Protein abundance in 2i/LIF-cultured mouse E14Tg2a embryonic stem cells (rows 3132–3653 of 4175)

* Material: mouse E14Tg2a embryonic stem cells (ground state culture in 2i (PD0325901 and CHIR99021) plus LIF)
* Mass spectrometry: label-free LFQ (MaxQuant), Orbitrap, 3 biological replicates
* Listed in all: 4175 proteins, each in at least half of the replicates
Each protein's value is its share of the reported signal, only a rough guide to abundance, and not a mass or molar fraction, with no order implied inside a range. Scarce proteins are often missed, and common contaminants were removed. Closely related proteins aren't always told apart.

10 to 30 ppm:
gene,protein
Aars2,"Alanine--tRNA ligase, mitochondrial"
Acadl,"Long-chain specific acyl-CoA dehydrogenase, mitochondrial"
Actr10,Actin-related protein 10
Actr1a,Alpha-centractin
Adat1,tRNA-specific adenosine deaminase 1
Ahsa2,Activator of 90 kDa heat shock protein ATPase homolog 2
Ajuba,LIM domain-containing protein ajuba
Akirin2,Akirin-2
Aldoc,Fructose-bisphosphate aldolase C
Anapc2,Anaphase-promoting complex subunit 2
Anapc7,Anaphase-promoting complex subunit 7
Arfgap3,ADP-ribosylation factor GTPase-activating protein 3
Arid1b,
Arl6,ADP-ribosylation factor-like protein 6
Armc1,Armadillo repeat-containing protein 1
Arrb2,Beta-arrestin-2
Atg16l1,Autophagy-related protein 16-1
Atg5,Autophagy protein 5
Atl2,Atlastin-2
Atp6ap1,V-type proton ATPase subunit S1
Atpaf2,ATP synthase mitochondrial F1 complex assembly factor 2
B4galnt3,"Beta-1,4-N-acetylgalactosaminyltransferase 3"
Babam1,BRISC and BRCA1-A complex member 1
Bag1,BAG family molecular chaperone regulator 1
Brat1,Integrator complex assembly factor BRAT1
Brcc3,Lys-63-specific deubiquitinase BRCC36
Brd1,Bromodomain-containing protein 1
Brd3,Bromodomain-containing protein 3
Brd8,Bromodomain-containing protein 8
Brms1l,Breast cancer metastasis-suppressor 1-like protein
Brox,BRO1 domain-containing protein BROX
Bst2,Bone marrow stromal antigen 2
Casc3,Protein CASC3
Cdc27,Cell division cycle protein 27 homolog
Cdc45,Cell division control protein 45 homolog
Cdca5,Sororin
Cdipt,CDP-diacylglycerol--inositol 3-phosphatidyltransferase
Cenph,Centromere protein H
Cetn3,Centrin-3
Chaf1a,Chromatin assembly factor 1 subunit A
Chlsn,Cholesin
Chmp1b1/Chmp1b2,Charged multivesicular body protein 1B1
Chmp5,Charged multivesicular body protein 5
Chmp6,Charged multivesicular body protein 6
Chmp7,Charged multivesicular body protein 7
Chp1,Calcineurin B homologous protein 1
Cirbp,Cold-inducible RNA-binding protein
Cnot11,CCR4-NOT transcription complex subunit 11
Coq9,"Ubiquinone biosynthesis protein COQ9, mitochondrial"
Crot,Peroxisomal carnitine O-octanoyltransferase
Ctbp1,C-terminal-binding protein 1
Ctsz,Cathepsin Z
Ctu2,Cytoplasmic tRNA 2-thiolation protein 2
Dars2,"Aspartate--tRNA ligase, mitochondrial"
Dctn4,Dynactin subunit 4
Dcun1d1,DCN1-like protein 1
Dcun1d5,DCN1-like protein 5
Ddhd2,Triacylglycerol hydrolase DDHD2
Ddx31,ATP-dependent DNA helicase DDX31
Dhx16,Pre-mRNA-splicing factor ATP-dependent RNA helicase DHX16
Dicer1,Endoribonuclease Dicer
Dlgap4,Disks large-associated protein 4
Dmrtc1c2,DMRT-like family C1c1
Dnajc10,DnaJ homolog subfamily C member 10
Dnajc17,DnaJ homolog subfamily C member 17
Dnmt3b,DNA (cytosine-5)-methyltransferase 3B
Dolpp1,Dolichyldiphosphatase 1
Ebp,"3-beta-hydroxysteroid-Delta(8),Delta(7)-isomerase"
Ech1,"Delta(3,5)-Delta(2,4)-dienoyl-CoA isomerase, mitochondrial"
Eci2,Enoyl-CoA delta isomerase 2
Eea1,Early endosome antigen 1
Eipr1,EARP and GARP complex-interacting protein 1
Elp5,Elongator complex protein 5
Ep400,E1A-binding protein p400
Epb41l1,Band 4.1-like protein 1
Ercc3,General transcription and DNA repair factor IIH helicase/translocase subunit XPB
Ermp1,Endoplasmic reticulum metallopeptidase 1
Espl1,Separin
Ethe1,"Persulfide dioxygenase ETHE1, mitochondrial"
Etnk1,Ethanolamine kinase 1
Exoc2,Exocyst complex component 2
Eya3,Protein phosphatase EYA3
Fam91a1,Protein FAM91A1
Fancd2,Fanconi anemia group D2 protein homolog
Fcf1,rRNA-processing protein FCF1 homolog
Fignl1,Fidgetin-like protein 1
Fnbp1l,Formin-binding protein 1-like
Fnbp4,Formin-binding protein 4
Fryl,FRY like transcription coactivator
Gale,UDP-glucose 4-epimerase
Galt,Galactose-1-phosphate uridylyltransferase
Gins1,DNA replication complex GINS protein PSF1
Gm2a,Ganglioside GM2 activator
Gnpat,Dihydroxyacetone phosphate acyltransferase
Grtp1,Growth hormone-regulated TBC protein 1
H2-K1/H2-D1,"H-2 class I histocompatibility antigen, K-B alpha chain"
Hacd3,Very-long-chain (3R)-3-hydroxyacyl-CoA dehydratase 3
Haus1,HAUS augmin-like complex subunit 1
Haus3,HAUS augmin-like complex subunit 3
Haus8,HAUS augmin-like complex subunit 8
Hax1,HCLS1-associated protein X-1
Hgh1,Protein HGH1 homolog
Hsdl1,Inactive hydroxysteroid dehydrogenase-like protein 1
Ilkap,Integrin-linked kinase-associated serine/threonine phosphatase 2C
Inpp5d,"Phosphatidylinositol 3,4,5-trisphosphate 5-phosphatase 1"
Ints5,Integrator complex subunit 5
Ivns1abp,Influenza virus NS1A-binding protein homolog
Jam2,Junctional adhesion molecule B
Jund,Transcription factor JunD
Kdm2a,Lysine-specific demethylase 2A
Kdm4a,Lysine-specific demethylase 4A
Kdm4c,Lysine-specific demethylase 4C
Kdsr,3-ketodihydrosphingosine reductase
Khdc3,KH domain-containing protein 3
Kmt2d,Histone-lysine N-methyltransferase 2D
Lage3,EKC/KEOPS complex subunit Lage3
Lamtor2,Ragulator complex protein LAMTOR2
Lgals3,Galectin-3
Lims1,LIM and senescent cell antigen-like-containing domain protein 1
Lmo7,Lmo7 protein
Lnpep,Leucyl-cystinyl aminopeptidase
Lpcat1,Lysophosphatidylcholine acyltransferase 1
Lrrc57,Leucine-rich repeat-containing protein 57
Lrrfip2,Leucine-rich repeat flightless-interacting protein 2
Map2k7,Dual specificity mitogen-activated protein kinase kinase 7
Mapk9/Mapk10,Mitogen-activated protein kinase 9
Mcat,"Malonyl-CoA-acyl carrier protein transacylase, mitochondrial"
Mcts2,Malignant T-cell-amplified sequence 2
Med27,Mediator of RNA polymerase II transcription subunit 27
Med8,Mediator of RNA polymerase II transcription subunit 8
Memo1,Protein MEMO1
Mettl1,tRNA (guanine-N(7)-)-methyltransferase
Mfsd10,Major facilitator superfamily domain-containing protein 10
Mme,Neprilysin
Mob4,MOB-like protein phocein
Mpc2,Mitochondrial pyruvate carrier 2
Mpg,DNA-3-methyladenine glycosylase
Mras,Ras-related protein M-Ras
Mrpl10,Large ribosomal subunit protein uL10m
Mrpl14,Large ribosomal subunit protein uL14m
Mrps10,Small ribosomal subunit protein uS10m
Mrps11,Small ribosomal subunit protein uS11m
Mrps16,Small ribosomal subunit protein bS16m
Mrps21,Small ribosomal subunit protein bS21m
Mrps25,Small ribosomal subunit protein mS25
Mrps26,Small ribosomal subunit protein mS26
Mrps33,Small ribosomal subunit protein mS33
Mrps6,Small ribosomal subunit protein bS6m
Mtatp6,ATP synthase F(0) complex subunit a
Mtch1,Mitochondrial carrier homolog 1
Mtif2,"Translation initiation factor IF-2, mitochondrial"
Mtm1,Myotubularin
Mtmr12,Myotubularin-related protein 12
Mvb12a,Multivesicular body subunit 12A
Naxd,ATP-dependent (S)-NAD(P)H-hydrate dehydratase
Nck1,SH2/SH3 adapter protein Nck1
Ndufaf2,NADH dehydrogenase [ubiquinone] 1 alpha subcomplex assembly factor 2
Nhlrc2,NHL repeat-containing protein 2
Nol7,U3 small nucleolar RNA-associated protein NOL7
Nom1,Nucleolar MIF4G domain-containing protein 1
Npl,N-acetylneuraminate lyase
Nqo2,Ribosyldihydronicotinamide dehydrogenase [quinone]
Nsmce1,Non-structural maintenance of chromosomes element 1 homolog
Nsmce3,Non-structural maintenance of chromosomes element 3 homolog
Nsrp1,Nuclear speckle splicing regulatory protein 1
Nt5c,"5'(3')-deoxyribonucleotidase, cytosolic type"
Ntmt1,N-terminal Xaa-Pro-Lys N-methyltransferase 1
Ogfr,Opioid growth factor receptor
Pank3,Pantothenate kinase 3
Pard3,Partitioning defective 3 homolog
Parl,"Presenilin-associated rhomboid-like protein, mitochondrial"
Parp2,Poly [ADP-ribose] polymerase 2
Pbrm1,Protein polybromo-1
Pdcl,Phosducin-like protein
Pecam1,Platelet endothelial cell adhesion molecule
Pex13,Peroxisomal membrane protein PEX13
Pex19,Peroxisomal biogenesis factor 19
Pgpep1,Pyroglutamyl-peptidase 1
Phaf1,Phagosome assembly factor 1
Phpt1,14 kDa phosphohistidine phosphatase
Pi4ka,Phosphatidylinositol 4-kinase alpha
Pigs,GPI-anchor transamidase component PIGS
Plbd2,Putative phospholipase B-like 2
Plod1,"Procollagen-lysine,2-oxoglutarate 5-dioxygenase 1"
Plscr1,Phospholipid scramblase 1
Pmf1,Polyamine-modulated factor 1
Pole4,DNA polymerase epsilon subunit 4
Polr2j,DNA-directed RNA polymerase II subunit RPB11
Polr3a,DNA-directed RNA polymerase
Ppic,Peptidyl-prolyl cis-trans isomerase C
Ppip5k2,Inositol hexakisphosphate and diphosphoinositol-pentakisphosphate kinase 2
Ppme1,Protein phosphatase methylesterase 1
Ppp1r21,Protein phosphatase 1 regulatory subunit 21
Ppp2r5c,Serine/threonine-protein phosphatase 2A 56 kDa regulatory subunit gamma isoform
Ppt1,Palmitoyl-protein thioesterase 1
Prcc,Papillary Renal Cell carcinoma (Translocation-associated)
Prdm2,PR domain zinc finger protein 2
Prorsd1,Prolyl-tRNA synthetase associated domain-containing protein 1
Psmf1,Proteasome inhibitor PI31 subunit
Ptdss2,Phosphatidylserine synthase 2
Ptges2,Prostaglandin E synthase 2
Ptgfrn,Prostaglandin F2 receptor negative regulator
Ptk2,Focal adhesion kinase 1
Q3U6N9,UPF0488 protein C8orf33 homolog
Qprt,Nicotinate-nucleotide pyrophosphorylase [carboxylating]
Rab3gap2,Rab3 GTPase-activating protein non-catalytic subunit
Rabgap1,Rab GTPase-activating protein 1
Rabif,Guanine nucleotide exchange factor MSS4
Rad18,E3 ubiquitin-protein ligase RAD18
Ranbp9,Ran-binding protein 9
Rap2c/Rap2a,Ras-related protein Rap-2c
Rbbp9,Serine hydrolase RBBP9
Rbmx2,"RNA-binding motif protein, X-linked 2"
Rfx1,MHC class II regulatory factor RFX1
Riok1,Serine/threonine-protein kinase RIO1
Rmdn3,Regulator of microtubule dynamics protein 3
Rnf40,E3 ubiquitin-protein ligase BRE1B
Rpp40,Ribonuclease P protein subunit p40
Rps19bp1,Active regulator of SIRT1
Rragc,Ras-related GTP-binding protein C
Rsrc2,Arginine/serine-rich coiled-coil protein 2
Saal1,Protein SAAL1
Sall1,Sal-like protein 1
Sbf1,Myotubularin-related protein 5
Scaf4,SR-related and CTD-associated factor 4
Sec24b,"SEC24 homolog B, COPII coat complex component"
Setd1a,Histone-lysine N-methyltransferase SETD1A
Sh3gl2,Endophilin-A1
Sh3glb2,Endophilin-B2
Shc1,SHC-transforming protein 1
Skic2,Superkiller complex protein 2
Slc12a2,Solute carrier family 12 member 2
Slc16a3,Monocarboxylate transporter 4
Slc6a6,Sodium- and chloride-dependent taurine transporter
Smad2,Mothers against decapentaplegic homolog 2
Smg5,Nonsense-mediated mRNA decay factor SMG5
Smg8,Nonsense-mediated mRNA decay factor SMG8
Sparc,SPARC
Spats2,Spermatogenesis-associated serine-rich protein 2
Spdl1,Protein Spindly
Spg21,Maspardin
Spice1,Spindle and centriole-associated protein 1
Spin1,Spindlin-1
Sqle,Squalene monooxygenase
Srpk2,SRSF protein kinase 2
Stag2,Cohesin subunit SA-2
Strip1,Striatin-interacting protein 1
Stx5,Syntaxin-5
Suds3,Sin3 histone deacetylase corepressor complex component SDS3
Szrd1,SUZ RNA-binding domain-containing
Tada3,Transcriptional adapter 3
Taf5,Transcription initiation factor TFIID subunit 5
Taf6,Transcription initiation factor TFIID subunit 6
Tarbp1,tRNA (guanosine(18)-2'-O)-methyltransferase TARBP1
Tbc1d23,TBC1 domain family member 23
Tbl1x,F-box-like/WD repeat-containing protein TBL1X
Terf2,Telomeric repeat-binding factor 2
Tex30,Testis-expressed protein 30
Tfap2c,Transcription factor AP-2 gamma
Tfdp1,Transcription factor Dp-1
Tfeb,Transcription factor EB
Tgs1,Trimethylguanosine synthase
Thoc7,THO complex subunit 7 homolog
Timm17b,Mitochondrial import inner membrane translocase subunit Tim17-B
Timm9,Mitochondrial import inner membrane translocase subunit Tim9
Tmed4,Transmembrane emp24 domain-containing protein 4
Tmem41b,Transmembrane protein 41B
Tmx1,Thioredoxin-related transmembrane protein 1
Tor1aip2,Torsin-1A-interacting protein 2
Trappc12,Trafficking protein particle complex subunit 12
Trappc5,Trafficking protein particle complex subunit 5
Trmt10a,tRNA methyltransferase 10 homolog A
Tsen2,tRNA-splicing endonuclease subunit Sen2
Tsen34,tRNA-splicing endonuclease subunit Sen34
Ttc5,Tetratricopeptide repeat protein 5
Tulp3,Tubby-related protein 3
Txnip,Thioredoxin-interacting protein
Uap1,UDP-N-acetylhexosamine pyrophosphorylase
Ube2e3/Ube2e2,Ubiquitin-conjugating enzyme E2 E3
Ube2h,Ubiquitin-conjugating enzyme E2 H
Ubp1,Upstream-binding protein 1
Ubxn4,UBX domain-containing protein 4
Ulk1,Serine/threonine-protein kinase ULK1
Uqcc1,Ubiquinol-cytochrome c reductase complex assembly factor 1
Usp34,Ubiquitin carboxyl-terminal hydrolase 34
Uxt,Protein UXT
Vamp3,Vesicle-associated membrane protein 3
Vkorc1l1,Vitamin K epoxide reductase complex subunit 1-like protein 1
Vps33a,Vacuolar protein sorting-associated protein 33A
Vps52,Vacuolar protein sorting-associated protein 52 homolog
Vwa5a,von Willebrand factor A domain-containing protein 5A
Wdfy1,WD repeat and FYVE domain-containing protein 1
Wdr11,WD repeat-containing protein 11
Wdr26,WD repeat-containing protein 26
Wdr45b,WD repeat domain phosphoinositide-interacting protein 3
Wdr62,WD repeat-containing protein 62
Wwc2,Protein WWC2
Yrdc,Threonylcarbamoyl-AMP synthase
Ythdc1,YTH domain-containing protein 1
Zc3h4,Zinc finger CCCH domain-containing protein 4
Zfand1,AN1-type zinc finger protein 1
Zfp384,Zinc finger protein 384
Zfp809,Zinc finger protein 809
Zmym1,"Zinc finger, MYM domain containing 1"
Znf106,Zinc finger protein 106
Znf830,Zinc finger protein 830
Znhit6,Box C/D snoRNA protein 1

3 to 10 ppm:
gene name,description
2700097O09Rik,RIKEN cDNA 2700097O09 gene
Aar2,Protein AAR2 homolog
Abhd10,"Palmitoyl-protein thioesterase ABHD10, mitochondrial"
Abhd12,Lysophosphatidylserine lipase ABHD12
Acad11,Acyl-CoA dehydrogenase family member 11
Acot8,Acyl-coenzyme A thioesterase 8
Actr8,Actin-related protein 8
Adat2,tRNA-specific adenosine deaminase 2
Agpat5,1-acyl-sn-glycerol-3-phosphate acyltransferase epsilon
Akap8l,A-kinase anchor protein 8-like
Aldh1b1,"Aldehyde dehydrogenase X, mitochondrial"
Aldh5a1,"Succinate-semialdehyde dehydrogenase, mitochondrial"
Alkbh5,RNA demethylase ALKBH5
Amdhd2,N-acetylglucosamine-6-phosphate deacetylase
Ankmy2,Ankyrin repeat and MYND domain-containing protein 2
Anxa5,Annexin A5
Ap3s1,AP-3 complex subunit sigma-1
Apaf1,Apoptotic protease-activating factor 1
Apoe,Apolipoprotein E
Arhgap17,Rho GTPase-activating protein 17
Arhgap5,Rho GTPase-activating protein 5
Arl6ip5,PRA1 family protein 3
Arln,Sarcoplasmic/endoplasmic reticulum calcium ATPase regulator ARLN
Armt1,Damage-control phosphatase ARMT1
Ascc2,Activating signal cointegrator 1 complex subunit 2
Atg3,Ubiquitin-like-conjugating enzyme ATG3
Baz1a,Bromodomain adjacent to zinc finger domain protein 1A
Bpnt2,"Golgi-resident adenosine 3',5'-bisphosphate 3'-phosphatase"
Cars2,"Probable cysteine--tRNA ligase, mitochondrial"
Ccdc12,Coiled-coil domain-containing protein 12
Ccz1,Vacuolar fusion protein CCZ1 homolog
Cd1d2/Cd1d1,Antigen-presenting glycoprotein CD1d2
Cdc123,Translation initiation factor eIF2 assembly protein
Cdc37l1,Hsp90 co-chaperone Cdc37-like 1
Cdk17,Cyclin-dependent kinase 17
Cds2,Phosphatidate cytidylyltransferase 2
Cecr2,Chromatin remodeling regulator CECR2
Cep41,Centrosomal protein of 41 kDa
Cfl2,Cofilin-2
Cnn2,Calponin-2
Cnot4,CCR4-NOT transcription complex subunit 4
Coq7,"NADPH-dependent 3-demethoxyubiquinone 3-hydroxylase, mitochondrial"
Cpped1,Serine/threonine-protein phosphatase CPPED1
Cpsf4,Cleavage and polyadenylation specificity factor subunit 4
Crabp2,Cellular retinoic acid-binding protein 2
Cul4a,Cullin-4A
Custos,Protein CUSTOS
Cwf19l2,CWF19-like protein 2
Dctn6,Dynactin subunit 6
Ddah1,"N(G),N(G)-dimethylarginine dimethylaminohydrolase 1"
Ddx19b,RNA helicase
Diaph3,Protein diaphanous homolog 3
Dmgdh,"Dimethylglycine dehydrogenase, mitochondrial"
Dnajc19,Mitochondrial import inner membrane translocase subunit TIM14
Dock1,Dedicator of cytokinesis protein 1
Dph1,2-(3-amino-3-carboxypropyl)histidine synthase subunit 1
Dppa3,Developmental pluripotency-associated protein 3
Drosha,Ribonuclease 3
Dus2,tRNA-dihydrouridine(20) synthase [NAD(P)+]-like
Dusp12,Dual specificity protein phosphatase 12
Dyrk1a,Dual specificity tyrosine-phosphorylation-regulated kinase 1A
Eif2ak2,"Interferon-induced, double-stranded RNA-activated protein kinase"
Eif4ebp2,Eukaryotic translation initiation factor 4E-binding protein 2
Eif4enif1,Eukaryotic translation initiation factor 4E transporter
Elmo2,Engulfment and cell motility protein 2
Ensa,Alpha-endosulfine
Eps15,Epidermal growth factor receptor substrate 15
Eps8,Epidermal growth factor receptor kinase substrate 8
Ercc4,DNA repair endonuclease XPF
Erg28,Ergosterol biosynthetic protein 28 homolog
Erich1,Glutamate rich 1
Esyt2,Extended synaptotagmin-2
Etv5,ETS translocation variant 5
Exoc1,Exocyst complex component 1
Faim,Fas apoptotic inhibitory molecule 1
Flot1,Flotillin-1
Fsd1,Fibronectin type III and SPRY domain-containing protein 1
Ggct,Gamma-glutamylcyclotransferase
Gins3,DNA replication complex GINS protein PSF3
Gls2,"Glutaminase liver isoform, mitochondrial"
Golm1,Golgi membrane protein 1
Gpa33,Cell surface A33 antigen
Gprc5a,Retinoic acid-induced protein 3
Gtf3c2,General transcription factor 3C polypeptide 2
Hdac3,Histone deacetylase 3
Heatr5b,HEAT repeat-containing protein 5B
Hjurp,Holliday junction recognition protein
Hook3,Protein Hook homolog 3
Ing4,Inhibitor of growth protein 4
Inpp5b,"Type II inositol 1,4,5-trisphosphate 5-phosphatase"
Iscu,Iron-sulfur cluster assembly enzyme ISCU
Isy1,Pre-mRNA-splicing factor ISY1 homolog
Itch,E3 ubiquitin-protein ligase Itchy
Itpk1,Inositol-tetrakisphosphate 1-kinase
Klhl13,Kelch-like protein 13
Lcmt1,Leucine carboxyl methyltransferase 1
Lgmn,Legumain
Ly75,Lymphocyte antigen 75
Meaf6,Chromatin modification-related protein MEAF6
Med22,Mediator of RNA polymerase II transcription subunit 22
Med25,Mediator of RNA polymerase II transcription subunit 25
Mgme1,Mitochondrial genome maintenance exonuclease 1
Mkln1,Muskelin
Mlf2,Myeloid leukemia factor 2
Mlh1,DNA mismatch repair protein Mlh1
Mon2,Protein MON2 homolog
Mphosph6,M-phase phosphoprotein 6
Mreg,Melanoregulin
Mrpl2,Large ribosomal subunit protein uL2m
Mrpl30,Large ribosomal subunit protein uL30m
Mrpl32,Large ribosomal subunit protein bL32m
Mrpl50,Large ribosomal subunit protein mL50
Mrpl54,Large ribosomal subunit protein mL54
Mrps28,Small ribosomal subunit protein bS1m
Mtnd1,NADH-ubiquinone oxidoreductase chain 1
Mvk,Mevalonate kinase
Naa16,"N-alpha-acetyltransferase 16, NatA auxiliary subunit"
Naa30,N-alpha-acetyltransferase 30
Nadk,NAD kinase
Ncapd3,Condensin-2 complex subunit D3
Nfs1,Cysteine desulfurase
Ngfr,Tumor necrosis factor receptor superfamily member 16
Nid2,Nidogen-2
Nipbl,Nipped-B-like protein
Nt5c3a,Cytosolic 5'-nucleotidase 3A
Ogfod3,2-oxoglutarate and iron-dependent oxygenase domain-containing protein 3
Otud6b,Deubiquitinase OTUD6B
Papolg,Poly(A) polymerase gamma
Papss1,Bifunctional 3'-phosphoadenosine 5'-phosphosulfate synthase 1
Pcyox1l,Prenylcysteine oxidase 1-like
Pdzd11,PDZ domain-containing protein 11
Pias4,E3 SUMO-protein ligase PIAS4
Pik3c3,Phosphatidylinositol 3-kinase catalytic subunit type 3
Pkn1,Serine/threonine-protein kinase N1
Plekha1,Pleckstrin homology domain-containing family A member 1
Plekha2,Pleckstrin homology domain-containing family A member 2
Plxna1,Plexin-A1
Plxnb2,Plexin-B2
Pnkp,Bifunctional polynucleotide phosphatase/kinase
Poglut2,Protein O-glucosyltransferase 2
Polr3e,DNA-directed RNA polymerase III subunit RPC5
Ppie,Peptidyl-prolyl cis-trans isomerase E
Pramel14,PRAME like 14
Preb,Guanine nucleotide-exchange factor SEC12
Prkag1,5'-AMP-activated protein kinase subunit gamma-1
Prkcd,Protein kinase C delta type
Prmt6,Protein arginine N-methyltransferase 6
Pus10,tRNA pseudouridine synthase Pus10
Rab11fip5,Rab11 family-interacting protein 5
Rab3a,Ras-related protein Rab-3A
Ramac,RNA guanine-N7 methyltransferase activating subunit
Ranbp10,Ran-binding protein 10
Rangrf,Ran guanine nucleotide release factor
Rap2b,Ras-related protein Rap-2b
Rbm33,RNA-binding protein 33
Rest,RE1-silencing transcription factor
Rhot2,Mitochondrial Rho GTPase 2
Riox1,Ribosomal oxygenase 1
Rock2,Rho-associated protein kinase 2
Rpia,Ribose-5-phosphate isomerase
Rps6ka3,Ribosomal protein S6 kinase alpha-3
Rrp8,Ribosomal RNA-processing protein 8
Sap30,Histone deacetylase complex subunit SAP30
Scly,Selenocysteine lyase
Septin8,Septin-8
Sfswap,"Splicing factor, suppressor of white-apricot homolog"
Shcbp1,SHC SH2 domain-binding protein 1
Sipa1l3,Signal-induced proliferation-associated 1-like protein 3
Ska3,SKA complex subunit 3
Slk,STE20-like serine/threonine-protein kinase
Smad4,Mothers against decapentaplegic homolog 4
Smc6,Structural maintenance of chromosomes protein 6
Smg1,Serine/threonine-protein kinase SMG1
Smg9,Nonsense-mediated mRNA decay factor SMG9
Smn1,Survival motor neuron protein
Snx18,Sorting nexin-18
Src,Proto-oncogene tyrosine-protein kinase Src
Srgap2,SLIT-ROBO Rho GTPase-activating protein 2
Ss18,Protein SSXT
Stk10,Serine/threonine-protein kinase 10
Stk4,Serine/threonine-protein kinase 4
Taf9/Taf9b,Transcription initiation factor TFIID subunit 9
Tanc1,Protein TANC1
Taok1,Serine/threonine-protein kinase TAO1
Tdrd12,Putative ATP-dependent RNA helicase TDRD12
Terf2ip,Telomeric repeat-binding factor 2-interacting protein 1
Tet2,Methylcytosine dioxygenase TET2
Tex19.1,Testis-expressed protein 19.1
Thyn1,Thymocyte nuclear protein 1
Timmdc1,"Complex I assembly factor TIMMDC1, mitochondrial"
Tle4,Transducin-like enhancer protein 4
Tmed1,Transmembrane emp24 domain-containing protein 1
Tmem160,Transmembrane protein 160
Tmem231,Transmembrane protein 231
Tmtc3,Protein O-mannosyl-transferase TMTC3
Tsen54,tRNA-splicing endonuclease subunit Sen54
Tsr2,Pre-rRNA-processing protein TSR2 homolog
Ttc4,Tetratricopeptide repeat protein 4
Uqcc3,Ubiquinol-cytochrome-c reductase complex assembly factor 3
Vamp7,Vesicle-associated membrane protein 7
Vars2,"Valine--tRNA ligase, mitochondrial"
Vps26c,Vacuolar protein sorting-associated protein 26C
Wasf2,Actin-binding protein WASF2
Wasl,Actin nucleation-promoting factor WASL
Wdr55,WD repeat-containing protein 55
Wdr89,WD repeat-containing protein 89
Wiz,Protein Wiz
Wrap53,Telomerase Cajal body protein 1
Yeats4,YEATS domain-containing protein 4
Zbtb8os,Protein archease
Zcchc3,Zinc finger CCHC domain-containing protein 3
Zdbf2,DBF4-type zinc finger-containing protein 2 homolog
Zfp217,Zinc finger protein 217
Zmiz2,Zinc finger MIZ domain-containing protein 2
Znf516,Zinc finger protein 516